**Macaca mulatta Dipeptidase (DPEP2)**

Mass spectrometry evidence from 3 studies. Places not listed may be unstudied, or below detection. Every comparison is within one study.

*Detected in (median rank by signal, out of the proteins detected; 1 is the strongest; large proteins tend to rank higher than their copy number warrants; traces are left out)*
- supramarginal gyrus | #440 of 6200 (1 study)
- seminal plasma | #460 of 1600 (1 study)

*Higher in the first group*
- gestation day 135 vs day 85, in albumin-depleted amniotic fluid from pregnant rhesus macaques: 1.6× (n=7)
- gestation day 135 vs day 110, in albumin-depleted amniotic fluid from pregnant rhesus macaques: 1.4× (n=7)